## yjlD – NADH dehydrogenase-like protein YjlD in Bacillus subtilis

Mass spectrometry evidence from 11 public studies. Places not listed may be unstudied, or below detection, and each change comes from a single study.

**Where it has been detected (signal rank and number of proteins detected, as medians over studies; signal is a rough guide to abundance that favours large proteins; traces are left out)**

pellicle biofilm — no. 69 of 2500 (1 study)
cultured cells — no. 120 of 1700 (7 studies, 33 to 320)

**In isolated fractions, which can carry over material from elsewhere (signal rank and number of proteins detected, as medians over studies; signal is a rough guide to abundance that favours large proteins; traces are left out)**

cultured cells, culture medium — no. 28 of 1300 (1 study)
cultured cells, soluble fraction — no. 84 of 1700 (1 study)
cultured cells, cytosol — no. 130 of 930 (2 studies, 79 to 180)

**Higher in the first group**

75 g/L surfactin (10 min) vs untreated, in Bacillus subtilis strain 168 (KM0) cells grown in mineral salt medium: 1.5× (n=3)
ymcA deletion vs wild type, before heat shock, in Bacillus subtilis cultures grown in LB medium at 37 °C: 1.9× (n=3)

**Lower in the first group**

3% ethanol (60 min) vs untreated, in stressosome deletion strain, in Bacillus subtilis PY79 cells with clean deletion of rsbRA-rsbS and all other stressosome components: 1.6× (n=3)